## LOC100817491 (Uncharacterized protein) in Glycine max

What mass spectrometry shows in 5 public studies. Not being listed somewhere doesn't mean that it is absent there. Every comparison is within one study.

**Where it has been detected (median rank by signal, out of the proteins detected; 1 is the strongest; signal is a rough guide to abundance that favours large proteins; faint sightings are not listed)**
- seed; no. 970 of 3500 (1 study)
- root; no. 1700 of 5500 (1 study)
- alternative protein food; no. 1700 of 4300 (1 study)
- radicle; no. 1800 of 3100 (1 study)
- leaf; no. 3000 of 7200 (1 study)